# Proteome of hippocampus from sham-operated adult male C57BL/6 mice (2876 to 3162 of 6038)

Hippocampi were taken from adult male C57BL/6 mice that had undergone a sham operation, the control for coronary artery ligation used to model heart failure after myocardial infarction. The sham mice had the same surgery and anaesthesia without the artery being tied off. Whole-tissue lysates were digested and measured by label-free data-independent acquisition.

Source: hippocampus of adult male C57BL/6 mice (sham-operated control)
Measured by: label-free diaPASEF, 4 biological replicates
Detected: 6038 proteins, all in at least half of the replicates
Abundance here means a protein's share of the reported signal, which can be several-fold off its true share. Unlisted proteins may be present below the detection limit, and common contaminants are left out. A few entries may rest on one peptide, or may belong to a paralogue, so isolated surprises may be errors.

Stk4, Serine/threonine-protein kinase 4 [Q9JI11] | 43 ppm
Pnpt1, Polyribonucleotide nucleotidyltransferase 1, mitochondrial [Q8K1R3] | 43 ppm
Ppp2cb, Serine/threonine-protein phosphatase 2A catalytic subunit beta isoform [P62715] | 43 ppm
Dnajc7, DnaJ homolog subfamily C member 7 [Q9QYI3] | 43 ppm
Cryzl1, Quinone oxidoreductase-like protein 1 [Q921W4] | 43 ppm
Ppih, Peptidyl-prolyl cis-trans isomerase H [Q9D868] | 43 ppm
Lamtor3, Ragulator complex protein LAMTOR3 [O88653] | 43 ppm
Sord, Sorbitol dehydrogenase [Q64442] | 43 ppm
Pbdc1, Protein PBDC1 [Q9D0B6] | 43 ppm
Anln, Anillin [Q8K298] | 43 ppm
Csnk1g2, Casein kinase I isoform gamma-2 [Q8BVP5] | 43 ppm
Rp2, Protein XRP2 [Q9EPK2] | 43 ppm
Specc1, Cytospin-B [Q5SXY1] | 43 ppm
Hint3, Adenosine 5'-monophosphoramidase HINT3 [Q9CPS6] | 43 ppm
Cdc42ep4, Cdc42 effector protein 4 [Q9JM96] | 43 ppm
Pdxdc1, Pyridoxal-dependent decarboxylase domain-containing protein 1 [Q99K01] | 43 ppm
Numb, Protein numb homolog [Q9QZS3] | 43 ppm
Isca1, Iron-sulfur cluster assembly 1 homolog, mitochondrial [Q9D924] | 43 ppm
Cmc2, COX assembly mitochondrial protein 2 homolog [Q8K199] | 43 ppm
Emc4, ER membrane protein complex subunit 4 [Q9CZX9] | 43 ppm
Ap1s2, AP-1 complex subunit sigma-2 [Q9DB50] | 43 ppm
Fgf1, Fibroblast growth factor 1 [P61148] | 43 ppm
Hsbp1, Heat shock factor-binding protein 1 [Q9CQZ1] | 43 ppm
Taok1, Serine/threonine-protein kinase TAO1 [Q5F2E8] | 43 ppm
Ighg2b, Immunoglobulin heavy constant gamma 2B [P01867] | 42 ppm
Rer1, Protein RER1 [Q9CQU3] | 42 ppm
Flnb, Filamin-B [Q80X90] | 42 ppm
Thyn1, Thymocyte nuclear protein 1 [Q91YJ3] | 42 ppm
Trappc6b, Trafficking protein particle complex subunit 6B [Q9D289] | 42 ppm
Lamp2, Lysosome-associated membrane glycoprotein 2 [P17047] | 42 ppm
Pdlim5, PDZ and LIM domain protein 5 [Q8CI51] | 42 ppm
Cacng2, Voltage-dependent calcium channel gamma-2 subunit [O88602] | 42 ppm
Lrrc8a, Volume-regulated anion channel subunit LRRC8A [Q80WG5] | 42 ppm
Cbr4, 3-oxoacyl-[acyl-carrier-protein] reductase [Q91VT4] | 42 ppm
Sncg, Gamma-synuclein [Q9Z0F7] | 42 ppm
Tnpo2, Transportin-2 [Q99LG2] | 42 ppm
Bckdha, 2-oxoisovalerate dehydrogenase subunit alpha, mitochondrial [P50136] | 42 ppm
Srp54, Signal recognition particle subunit SRP54 [P14576] | 42 ppm
Aida, Axin interactor, dorsalization-associated protein [Q8C4Q6] | 42 ppm
Cpox, Oxygen-dependent coproporphyrinogen-III oxidase, mitochondrial [P36552] | 42 ppm
Rabgap1, Rab GTPase-activating protein 1 [A2AWA9] | 42 ppm
P2rx7, P2X purinoceptor 7 [Q9Z1M0] | 42 ppm
Rnps1, RNA-binding protein with serine-rich domain 1 [Q99M28] | 42 ppm
Ppp4c, Serine/threonine-protein phosphatase 4 catalytic subunit [P97470] | 42 ppm
Acsl4, Long-chain-fatty-acid--CoA ligase 4 [Q9QUJ7] | 42 ppm
Bckdhb, 2-oxoisovalerate dehydrogenase subunit beta, mitochondrial [Q6P3A8] | 42 ppm
Cavin1, Caveolae-associated protein 1 [O54724] | 42 ppm
Mtres1, Mitochondrial transcription rescue factor 1 [Q9CQF4] | 42 ppm
Vps33b, Vacuolar protein sorting-associated protein 33B [P59016] | 42 ppm
Cpeb3, Cytoplasmic polyadenylation element-binding protein 3 [Q7TN99] | 42 ppm
Msra, Mitochondrial peptide methionine sulfoxide reductase [Q9D6Y7] | 42 ppm
Fam120c, Constitutive coactivator of PPAR-gamma-like protein 2 [Q8C3F2] | 42 ppm
Kif3b, Kinesin-like protein KIF3B [Q61771] | 42 ppm
Rabggtb, Geranylgeranyl transferase type-2 subunit beta [P53612] | 42 ppm
Kctd4, BTB/POZ domain-containing protein KCTD4 [Q9D7X1] | 42 ppm
Dek, Protein DEK [Q7TNV0] | 42 ppm
Col2a1, Collagen alpha-1(II) chain [P28481] | 42 ppm
Prps2, Ribose-phosphate pyrophosphokinase 2 [Q9CS42] | 42 ppm
Vps36, Vacuolar protein-sorting-associated protein 36 [Q91XD6] | 42 ppm
Gfm2, Ribosome-releasing factor 2, mitochondrial [Q8R2Q4] | 42 ppm
Akt1s1, Proline-rich AKT1 substrate 1 [Q9D1F4] | 42 ppm
Iscu, Iron-sulfur cluster assembly enzyme ISCU [Q9D7P6] | 42 ppm
Ppp1r21, Protein phosphatase 1 regulatory subunit 21 [Q3TDD9] | 42 ppm
Anp32e, Acidic leucine-rich nuclear phosphoprotein 32 family member E [P97822] | 42 ppm
Vps18, Vacuolar protein sorting-associated protein 18 homolog [Q8R307] | 42 ppm
Psmf1, Proteasome inhibitor PI31 subunit [Q8BHL8] | 42 ppm
Dmwd, Dystrophia myotonica WD repeat-containing protein [Q08274] | 42 ppm
Rgs17, Regulator of G-protein signaling 17 [Q9QZB0] | 42 ppm
Cntn4, Contactin-4 [Q69Z26] | 42 ppm
Ces1c, Carboxylesterase 1C [P23953] | 42 ppm
Pick1, PRKCA-binding protein [Q62083] | 41 ppm
Nudcd2, NudC domain-containing protein 2 [Q9CQ48] | 41 ppm
Mrpl47, Large ribosomal subunit protein uL29m [Q8K2Y7] | 41 ppm
Wipi2, WD repeat domain phosphoinositide-interacting protein 2 [Q80W47] | 41 ppm
Fat4, Protocadherin Fat 4 [Q2PZL6] | 41 ppm
Gcsh, Glycine cleavage system H protein, mitochondrial [Q91WK5] | 41 ppm
Clptm1, Putative lipid scramblase CLPTM1 [Q8VBZ3] | 41 ppm
Tjp2, Tight junction protein 2 [Q9Z0U1] | 41 ppm
Raly, RNA-binding protein Raly [Q64012] | 41 ppm
Apba1, Amyloid-beta A4 precursor protein-binding family A member 1 [B2RUJ5] | 41 ppm
Erp44, Endoplasmic reticulum resident protein 44 [Q9D1Q6] | 41 ppm
Diaph1, Protein diaphanous homolog 1 [O08808] | 41 ppm
Rem2, GTP-binding protein REM 2 [Q8VEL9] | 41 ppm
Ppm1b, Protein phosphatase 1B [P36993] | 41 ppm
Kiaa1671, Uncharacterized protein KIAA1671 [Q8BRV5] | 41 ppm
Flii, Protein flightless-1 homolog [Q9JJ28] | 41 ppm
Naa35, N-alpha-acetyltransferase 35, NatC auxiliary subunit [Q6PHQ8] | 41 ppm
Pnn, Pinin [O35691] | 41 ppm
Uqcc1, Ubiquinol-cytochrome c reductase complex assembly factor 1 [Q9CWU6] | 41 ppm
Ecpas, Proteasome adapter and scaffold protein ECM29 [Q6PDI5] | 41 ppm
Supv3l1, ATP-dependent RNA helicase SUPV3L1, mitochondrial [Q80YD1] | 41 ppm
Fam234b, Protein FAM234B [Q8BYI8] | 41 ppm
Edc4, Enhancer of mRNA-decapping protein 4 [Q3UJB9] | 41 ppm
Lypd1, Ly6/PLAUR domain-containing protein 1 [Q8BLC3] | 41 ppm
Tiprl, TIP41-like protein [Q8BH58] | 41 ppm
Asphd2, Aspartate beta-hydroxylase domain-containing protein 2 [Q80VP9] | 41 ppm
Arfgap2, ADP-ribosylation factor GTPase-activating protein 2 [Q99K28] | 41 ppm
Akt1, RAC-alpha serine/threonine-protein kinase [P31750] | 41 ppm
Vac14, Protein VAC14 homolog [Q80WQ2] | 41 ppm
Fbl, rRNA 2'-O-methyltransferase fibrillarin [P35550] | 41 ppm
Dnajb1, DnaJ homolog subfamily B member 1 [Q9QYJ3] | 41 ppm
Armc10, Armadillo repeat-containing protein 10 [Q9D0L7] | 41 ppm
Armt1, Damage-control phosphatase ARMT1 [A6H630] | 41 ppm
Neto1, Neuropilin and tolloid-like protein 1 [Q8R4I7] | 41 ppm
Q8C5S3, Uncharacterized protein C3orf22 homolog | 41 ppm
Bclaf1, Bcl-2-associated transcription factor 1 [Q8K019] | 41 ppm
Ampd3, AMP deaminase 3 [O08739] | 41 ppm
Pym1, Partner of Y14 and mago [Q8CHP5] | 41 ppm
Iqsec3, IQ motif and SEC7 domain-containing protein 3 [Q3TES0] | 41 ppm
Tpp1, Tripeptidyl-peptidase 1 [O89023] | 40 ppm
Gjc3, Gap junction gamma-3 protein [Q921C1] | 40 ppm
Vmp1, Vacuole membrane protein 1 [Q99KU0] | 40 ppm
Ppp2r2c, Serine/threonine-protein phosphatase 2A 55 kDa regulatory subunit B gamma isoform [Q8BG02] | 40 ppm
Prrc2c, Protein PRRC2C [Q3TLH4] | 40 ppm
Tagln, Transgelin [P37804] | 40 ppm
Dhcr7, 7-dehydrocholesterol reductase [O88455] | 40 ppm
Adprs, ADP-ribosylhydrolase ARH3 [Q8CG72] | 40 ppm
Zzef1, Zinc finger ZZ-type and EF-hand domain-containing protein 1 [Q5SSH7] | 40 ppm
Dcun1d1, DCN1-like protein 1 [Q9QZ73] | 40 ppm
Mkln1, Muskelin [O89050] | 40 ppm
Ccdc124, Coiled-coil domain-containing protein 124 [Q9D8X2] | 40 ppm
Begain, Brain-enriched guanylate kinase-associated protein [Q68EF6] | 40 ppm
Scyl2, SCY1-like protein 2 [Q8CFE4] | 40 ppm
Slc6a2, Sodium-dependent noradrenaline transporter [O55192] | 40 ppm
Gipc1, PDZ domain-containing protein GIPC1 [Q9Z0G0] | 40 ppm
Eef1e1, Eukaryotic translation elongation factor 1 epsilon-1 [Q9D1M4] | 40 ppm
Emb, Embigin [P21995] | 40 ppm
Trappc13, Trafficking protein particle complex subunit 13 [Q3TIR1] | 40 ppm
Pts, 6-pyruvoyl tetrahydrobiopterin synthase [Q9R1Z7] | 40 ppm
Ube2r2, Ubiquitin-conjugating enzyme E2 R2 [Q6ZWZ2] | 40 ppm
Wdr26, WD repeat-containing protein 26 [Q8C6G8] | 40 ppm
Bltp3b, Bridge-like lipid transfer protein family member 3B [A2RSJ4] | 40 ppm
Igkc, Immunoglobulin kappa constant [P01837] | 40 ppm
Lrrc40, Leucine-rich repeat-containing protein 40 [Q9CRC8] | 40 ppm
Usp15, Ubiquitin carboxyl-terminal hydrolase 15 [Q8R5H1] | 40 ppm
Rab11fip5, Rab11 family-interacting protein 5 [Q8R361] | 40 ppm
Vps28, Vacuolar protein sorting-associated protein 28 homolog [Q9D1C8] | 40 ppm
Ssr1, Translocon-associated protein subunit alpha [Q9CY50] | 40 ppm
Mob1b/Mob1a, MOB kinase activator 1B [Q8BPB0] | 40 ppm
Ptprn2, Receptor-type tyrosine-protein phosphatase N2 [P80560] | 40 ppm
Dhx57, Putative ATP-dependent RNA helicase DHX57 [Q6P5D3] | 40 ppm
Mta2, Metastasis-associated protein MTA2 [Q9R190] | 40 ppm
Clpb, Mitochondrial disaggregase [Q60649] | 40 ppm
Gspt1, Eukaryotic peptide chain release factor GTP-binding subunit ERF3A [Q8R050] | 40 ppm
Apool, MICOS complex subunit Mic27 [Q78IK4] | 40 ppm
Limch1, LIM and calponin homology domains-containing protein 1 [Q3UH68] | 40 ppm
Camsap2, Calmodulin-regulated spectrin-associated protein 2 [Q8C1B1] | 39 ppm
Tns3, Tensin-3 [Q5SSZ5] | 39 ppm
Naa10, N-alpha-acetyltransferase 10 [Q9QY36] | 39 ppm
Uggt1, UDP-glucose:glycoprotein glucosyltransferase 1 [Q6P5E4] | 39 ppm
Txnrd2, Thioredoxin reductase 2, mitochondrial [Q9JLT4] | 39 ppm
Gamt, Guanidinoacetate N-methyltransferase [O35969] | 39 ppm
Daam1, Disheveled-associated activator of morphogenesis 1 [Q8BPM0] | 39 ppm
Cdk17, Cyclin-dependent kinase 17 [Q8K0D0] | 39 ppm
Slc25a20, Mitochondrial carnitine/acylcarnitine carrier protein [Q9Z2Z6] | 39 ppm
Vps13a, Intermembrane lipid transfer protein VPS13A [Q5H8C4] | 39 ppm
Dip2a, Disco-interacting protein 2 homolog A [Q8BWT5] | 39 ppm
Rab24, Ras-related protein Rab-24 [P35290] | 39 ppm
Capns1, Calpain small subunit 1 [O88456] | 39 ppm
Tjp1, Tight junction protein 1 [P39447] | 39 ppm
Tusc2, Tumor suppressor candidate 2 [Q9WVF8] | 39 ppm
Rnf214, RING finger protein 214 [Q8BFU3] | 39 ppm
Rab9a, Ras-related protein Rab-9A [Q9R0M6] | 39 ppm
Lhfpl2, LHFPL tetraspan subfamily member 2 protein [Q8BGA2] | 39 ppm
Smarca5, SWI/SNF-related matrix-associated actin-dependent regulator of chromatin subfamily A member 5 [Q91ZW3] | 39 ppm
Scfd1, Sec1 family domain-containing protein 1 [Q8BRF7] | 39 ppm
Serpine2, Glia-derived nexin [Q07235] | 39 ppm
Gas7, Growth arrest-specific protein 7 [Q60780] | 39 ppm
Adgrb1, Adhesion G protein-coupled receptor B1 [Q3UHD1] | 39 ppm
Cc2d1a, Coiled-coil and C2 domain-containing protein 1A [Q8K1A6] | 39 ppm
Ppp6r2, Serine/threonine-protein phosphatase 6 regulatory subunit 2 [Q8R3Q2] | 39 ppm
Iba57, Iron-sulfur cluster assembly factor IBA57, mitochondrial [Q8CAK1] | 39 ppm
Ddhd2, Triacylglycerol hydrolase DDHD2 [Q80Y98] | 39 ppm
Hccs, Holocytochrome c-type synthase [P53702] | 39 ppm
Prune2, Protein prune homolog 2 [Q52KR3] | 39 ppm
Kcnip4, Kv channel-interacting protein 4 [Q6PHZ8] | 39 ppm
Pde6d, Retinal rod rhodopsin-sensitive cGMP 3',5'-cyclic phosphodiesterase subunit delta [O55057] | 39 ppm
Nsmf, NMDA receptor synaptonuclear signaling and neuronal migration factor [Q99NF2] | 39 ppm
Urgcp, Up-regulator of cell proliferation [Q5NCI0] | 39 ppm
Arhgap33, Rho GTPase-activating protein 33 [Q80YF9] | 39 ppm
Rhot2, Mitochondrial Rho GTPase 2 [Q8JZN7] | 39 ppm
Pigu, GPI-anchor transamidase component PIGU [Q8K358] | 39 ppm
Osbpl10, Oxysterol-binding protein-related protein 10 [S4R1M9] | 39 ppm
Hdac6, Protein deacetylase HDAC6 [Q9Z2V5] | 39 ppm
Usp11, Ubiquitin carboxyl-terminal hydrolase 11 [Q99K46] | 39 ppm
Arhgap23, Rho GTPase-activating protein 23 [Q69ZH9] | 39 ppm
Crtac1, Cartilage acidic protein 1 [Q8R555] | 39 ppm
Csnk2a2, Casein kinase II subunit alpha' [O54833] | 39 ppm
Tlk2, Serine/threonine-protein kinase tousled-like 2 [O55047] | 39 ppm
Acin1, Apoptotic chromatin condensation inducer in the nucleus [Q9JIX8] | 39 ppm
Celf4, CUGBP Elav-like family member 4 [Q7TSY6] | 39 ppm
Sf3a2, Splicing factor 3A subunit 2 [Q62203] | 39 ppm
Dhdh, Trans-1,2-dihydrobenzene-1,2-diol dehydrogenase [Q9DBB8] | 39 ppm
Rabl3, Rab-like protein 3 [Q9D4V7] | 39 ppm
Wrnip1, ATPase WRNIP1 [Q91XU0] | 38 ppm
Aldh3b1, Aldehyde dehydrogenase family 3 member B1 [Q80VQ0] | 38 ppm
Mprip, Myosin phosphatase Rho-interacting protein [P97434] | 38 ppm
Eny2, Transcription and mRNA export factor ENY2 [Q9JIX0] | 38 ppm
Capn1, Calpain-1 catalytic subunit [O35350] | 38 ppm
Psme2, Proteasome activator complex subunit 2 [P97372] | 38 ppm
Cops7b, COP9 signalosome complex subunit 7b [Q8BV13] | 38 ppm
Svop, Synaptic vesicle 2-related protein [Q8BFT9] | 38 ppm
Smarca2, SWI/SNF-related matrix-associated actin-dependent regulator of chromatin subfamily A member 2 [Q6DIC0] | 38 ppm
Serinc5, Serine incorporator 5 [Q8BHJ6] | 38 ppm
Mrpl45, Large ribosomal subunit protein mL45 [Q9D0Q7] | 38 ppm
Trappc4, Trafficking protein particle complex subunit 4 [Q9ES56] | 38 ppm
Ddx25, ATP-dependent RNA helicase DDX25 [Q9QY15] | 38 ppm
Ebp, 3-beta-hydroxysteroid-Delta(8),Delta(7)-isomerase [P70245] | 38 ppm
Top1, DNA topoisomerase 1 [Q04750] | 38 ppm
Nop10, H/ACA ribonucleoprotein complex subunit 3 [Q9CQS2] | 38 ppm
Rmnd1, Required for meiotic nuclear division protein 1 homolog [Q8CI78] | 38 ppm
Comtd1, Catechol O-methyltransferase domain-containing protein 1 [Q8BIG7] | 38 ppm
Cox7a2l, Cytochrome c oxidase subunit 7A2-like, mitochondrial [Q61387] | 38 ppm
Xpot, Exportin-T [Q9CRT8] | 38 ppm
Inf2, Inverted formin-2 [Q0GNC1] | 38 ppm
Smu1, WD40 repeat-containing protein SMU1 [Q3UKJ7] | 38 ppm
Metap2, Methionine aminopeptidase 2 [O08663] | 38 ppm
Macroh2a2, Core histone macro-H2A.2 [Q8CCK0] | 38 ppm
Zfyve1, Zinc finger FYVE domain-containing protein 1 [Q810J8] | 38 ppm
Ube2q1, Ubiquitin-conjugating enzyme E2 Q1 [Q7TSS2] | 38 ppm
Gng10, Guanine nucleotide-binding protein G(I)/G(S)/G(O) subunit gamma-10 [Q9CXP8] | 38 ppm
Psen1, Presenilin-1 [P49769] | 38 ppm
Snrpc, U1 small nuclear ribonucleoprotein C [Q62241] | 38 ppm
Pip5k1a, Phosphatidylinositol 4-phosphate 5-kinase type-1 alpha [P70182] | 38 ppm
Rrbp1, Ribosome-binding protein 1 [Q99PL5] | 38 ppm
Nrbp1, Nuclear receptor-binding protein [Q99J45] | 38 ppm
Smim8, Small integral membrane protein 8 [Q9CQQ0] | 38 ppm
Scfd2, Sec1 family domain-containing protein 2 [Q8BTY8] | 38 ppm
Eif1, Eukaryotic translation initiation factor 1 [P48024] | 38 ppm
Dctn5, Dynactin subunit 5 [Q9QZB9] | 37 ppm
Fam241b, Protein FAM241B [Q9D882] | 37 ppm
Ubl3, Ubiquitin-like protein 3 [Q9Z2M6] | 37 ppm
Rbm25, RNA-binding protein 25 [B2RY56] | 37 ppm
Rab33a, Ras-related protein Rab-33A [P97950] | 37 ppm
Ppp1r1a, Protein phosphatase 1 regulatory subunit 1A [Q9ERT9] | 37 ppm
Ube3c, Ubiquitin-protein ligase E3C [Q80U95] | 37 ppm
Mcat, Malonyl-CoA-acyl carrier protein transacylase, mitochondrial [Q8R3F5] | 37 ppm
Klhl22, Kelch-like protein 22 [Q99JN2] | 37 ppm
Fbxo7, F-box only protein 7 [Q3U7U3] | 37 ppm
Ptprf, Receptor-type tyrosine-protein phosphatase F [A2A8L5] | 37 ppm
Kcnd3, A-type voltage-gated potassium channel KCND3 [Q9Z0V1] | 37 ppm
Cr1l, Complement component receptor 1-like protein [Q64735] | 37 ppm
Poldip2, Polymerase delta-interacting protein 2 [Q91VA6] | 37 ppm
Sdc4, Syndecan-4 [O35988] | 37 ppm
Rsrc2, Arginine/serine-rich coiled-coil protein 2 [A2RTL5] | 37 ppm
Ranbp3, Ran-binding protein 3 [Q9CT10] | 37 ppm
Ogfr, Opioid growth factor receptor [Q99PG2] | 37 ppm
Hip1, Huntingtin-interacting protein 1 [Q8VD75] | 37 ppm
Arhgap26, Rho GTPase-activating protein 26 [Q6ZQ82] | 37 ppm
Slc4a1, Band 3 anion transport protein [P04919] | 37 ppm
Rbmx, RNA-binding motif protein, X chromosome [Q9WV02] | 37 ppm
Mrps34, Small ribosomal subunit protein mS34 [Q9JIK9] | 37 ppm
Cnih4, Protein cornichon homolog 4 [Q9CX13] | 37 ppm
Clvs2, Clavesin-2 [Q8BG92] | 37 ppm
Q91V76, Ester hydrolase C11orf54 homolog | 37 ppm
Metap1, Methionine aminopeptidase 1 [Q8BP48] | 37 ppm
Cmtm4, CKLF-like MARVEL transmembrane domain-containing protein 4 [Q8CJ61] | 37 ppm
Abcb1b, ATP-dependent translocase ABCB1 [P06795] | 37 ppm
Ppm1g, Protein phosphatase 1G [Q61074] | 37 ppm
Pycr3, Pyrroline-5-carboxylate reductase 3 [Q9DCC4] | 37 ppm
Cx3cl1, Fractalkine [O35188] | 37 ppm
Pef1, Peflin [Q8BFY6] | 37 ppm
Wnk1, Serine/threonine-protein kinase WNK1 [P83741] | 37 ppm
Snrnp40, U5 small nuclear ribonucleoprotein 40 kDa protein [Q6PE01] | 37 ppm
Ccdc51, Mitochondrial potassium channel [Q3URS9] | 37 ppm
Gna14, Guanine nucleotide-binding protein subunit alpha-14 [P30677] | 37 ppm
Ethe1, Persulfide dioxygenase ETHE1, mitochondrial [Q9DCM0] | 37 ppm
Sri, Sorcin [Q6P069] | 37 ppm
Phospho1, Phosphoethanolamine/phosphocholine phosphatase [Q8R2H9] | 36 ppm
Sugp2, SURP and G-patch domain-containing protein 2 [Q8CH09] | 36 ppm
Mblac2, Acyl-coenzyme A thioesterase MBLAC2 [Q8BL86] | 36 ppm
Ptpre, Receptor-type tyrosine-protein phosphatase epsilon [P49446] | 36 ppm
Cdc42ep1, Cdc42 effector protein 1 [Q91W92] | 36 ppm
Itgb8, Integrin beta-8 [Q0VBD0] | 36 ppm
Tmem69, Transmembrane protein 69 [Q3KQJ0] | 36 ppm
C2cd4c, C2 calcium-dependent domain-containing protein 4C [Q5HZI2] | 36 ppm
Pfdn1, Prefoldin subunit 1 [Q9CWM4] | 36 ppm
Cpne5, Copine-5 [Q8JZW4] | 36 ppm
Txn2, Thioredoxin, mitochondrial [P97493] | 36 ppm
Acss1, Acetyl-coenzyme A synthetase 2-like, mitochondrial [Q99NB1] | 36 ppm
Tmprss11g, Transmembrane protease serine 11G [Q8BZ10] | 36 ppm
Tenm4, Teneurin-4 [Q3UHK6] | 36 ppm
Sec61a2, Protein transport protein Sec61 subunit alpha isoform 2 [Q9JLR1] | 36 ppm
Spon1, Spondin-1 [Q8VCC9] | 36 ppm
Hectd1, E3 ubiquitin-protein ligase HECTD1 [Q69ZR2] | 36 ppm
Msi2, RNA-binding protein Musashi homolog 2 [Q920Q6] | 36 ppm
Plcb3, 1-phosphatidylinositol 4,5-bisphosphate phosphodiesterase beta-3 [P51432] | 36 ppm